## PGD – 6-phosphogluconate dehydrogenase, decarboxylating, Bos taurus [A0A3S5ZPM3]

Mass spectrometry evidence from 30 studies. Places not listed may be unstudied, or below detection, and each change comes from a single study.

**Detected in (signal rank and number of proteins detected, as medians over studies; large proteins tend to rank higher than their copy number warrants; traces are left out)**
submandibular gland	no. 32 of 3100 (1 study)
MDBK cells	no. 110 of 3100 (1 study)
MDBK cells (Bos taurus with Caprine alphaherpesvirus 1)	no. 130 of 3100 (1 study)
corpus luteum	no. 110 of 1700 (1 study)
endometrial epithelial cells	no. 130 of 1700 (1 study)
milk somatic cells	no. 130 of 1500 (1 study)
kidney	no. 290 of 5200 (1 study)
cumulus cells	no. 190 of 2100 (1 study)
anterior pituitary	no. 250 of 3800 (1 study)
testis	no. 290 of 4400 (1 study)
oocytes	no. 130 of 700 (2 studies, 93 to 160)
granulosa cells	no. 320 of 4100 (1 study)
rumen epithelium	no. 280 of 3000 (1 study)
myoblasts	no. 400 of 4800 (1 study)
arcuate nucleus	no. 400 of 4300 (1 study)
embryo	no. 310 of 1700 (1 study)
vitreous humor	no. 260 of 1200 (1 study)
milk	no. 160 of 410 (1 study)
foodcrust	no. 130 of 230 (1 study)
blastocyst	no. 410 of 2200 (2 studies, 160 to 660)
milk (Bos mutus with Bos taurus)	no. 180 of 410 (1 study)
8-12 cell embryo	no. 390 of 1600 (1 study)
4-6 cell embryo	no. 530 of 1600 (1 study)
cerebral cortex	no. 680 of 1200 (1 study)
sperm	no. 1100 of 2100 (2 studies, 990 to 1100)

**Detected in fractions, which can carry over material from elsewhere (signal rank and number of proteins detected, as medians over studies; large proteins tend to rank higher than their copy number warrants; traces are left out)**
vitreous humor, extracellular vesicles	no. 140 of 970 (1 study)
BL20 cells, extracellular vesicles (Bos taurus with Theileria annulata)	no. 140 of 810 (1 study)
milk, extracellular vesicles	no. 120 of 500 (1 study)
uterine fluid, extracellular vesicles	no. 250 of 2100 (1 study)
rod outer segments, membranes	no. 590 of 2900 (1 study)

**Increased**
TNFα/IL-6/sIL-6R cytokines vs untreated [culture medium of knee articular cartilage explants from 1-2-week-old calves]: 2.8× (n=3)
injury plus cytokines vs untreated [culture medium of knee articular cartilage explants from 1-2-week-old calves]: 2× (n=3)
pregnancy month >7 vs month 1-2 [corpus luteum of German Fleckvieh dairy cows]: 1.8× (n=8)

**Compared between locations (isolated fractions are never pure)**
outer cortex region 2 vs inner cortex [insoluble fraction of lens cortex fiber cells from bovine lenses]: 1.7× lower (n=4)